**Linoleic acid supplementation and cardiolipin composition in human HEK293T mitochondria**

HEK293T cells expressing doxycycline-induced NDUFA1-EGFP, a complex I subunit, were fed 50 µM BSA-conjugated linoleic acid (18:2) for 72 h and compared with cells given BSA vehicle. Cardiolipins were measured in mitochondria-enriched fractions by targeted LC-MS/MS. Cardiolipin acyl chains are remodelled from the cellular fatty acid pool, so an added fatty acid can be incorporated into them.

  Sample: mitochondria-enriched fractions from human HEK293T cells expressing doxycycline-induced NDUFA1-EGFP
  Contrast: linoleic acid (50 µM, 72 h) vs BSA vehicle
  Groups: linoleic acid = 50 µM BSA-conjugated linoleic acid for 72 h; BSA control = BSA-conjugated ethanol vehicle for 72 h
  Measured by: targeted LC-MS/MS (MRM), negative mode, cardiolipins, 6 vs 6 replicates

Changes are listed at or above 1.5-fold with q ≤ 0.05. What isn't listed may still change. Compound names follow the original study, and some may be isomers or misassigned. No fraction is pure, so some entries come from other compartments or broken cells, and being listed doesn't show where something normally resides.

Of 19 compounds compared, 3 were higher and 8 lower in “linoleic acid” than in “BSA control”.

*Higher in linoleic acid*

| molecule | fold | consistent replicates | q |
| --- | --- | --- | --- |
| CL 18:2_18:2_18:2_18:2 | 20-fold | 6/6 | 0.002 |
| CL 16:1_18:2_18:2_18:2 | 6.9-fold | 6/6 | 0.003 |
| CL 18:1_18:2_18:2_18:2 | 2.7-fold | 6/6 | 0.04 |

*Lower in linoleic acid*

| molecule | fold | consistent replicates | q |
| --- | --- | --- | --- |
| CL 16:0_18:1_18:1_18:1 or CL 16:1_18:0_18:1_18:1 | 15-fold | 4/4 | 0.01 |
| CL 18:1_18:1_18:1_18:1 | 13-fold | 5/5 | 3e-05 |
| CL 18:1_18:1_18:1_18:2 or CL 18:0_18:1_18:2_18:2 | 4.1-fold | 6/6 | 0.003 |
| CL 16:0_16:1_16:1_18:2 | 4-fold | 6/6 | 0.003 |
| CL 16:1_18:1_18:1_18:2 | 3.9-fold | 6/6 | 0.002 |
| CL 16:1_16:1_18:1_18:1 | 3.6-fold | 5/5 | 0.03 |
| CL 16:1_16:1_16:1_18:2 | 2.7-fold | 6/6 | 0.01 |
| CL 16:1_16:1_18:1_18:2 or CL 16:0_16:1_18:2_18:2 | 2.6-fold | 6/6 | 0.003 |

The species that rise all carry three or four linoleoyl chains, led by tetralinoleoyl cardiolipin. Species with several oleoyl (18:1) or palmitoleoyl (16:1) chains fall, consistent with 18:2 replacing these chains during remodelling.